**Neuferricin (Cyb5d2), Rattus norvegicus [Q6AY62]**

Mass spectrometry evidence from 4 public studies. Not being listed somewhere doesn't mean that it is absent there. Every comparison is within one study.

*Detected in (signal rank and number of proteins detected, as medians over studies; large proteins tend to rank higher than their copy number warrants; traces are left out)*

hippocampus  rank 5000 of 8500 (2 studies, 5000 to 5100)

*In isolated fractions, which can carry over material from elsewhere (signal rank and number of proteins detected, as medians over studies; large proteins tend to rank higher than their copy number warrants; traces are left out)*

brain, synaptic vesicles  rank 880 of 3200 (1 study)

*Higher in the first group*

7-day myotubes vs undifferentiated myoblasts, in membrane-enriched fraction of rat L6 myoblast cell line differentiated into myotubes: 1.7-fold (n=3)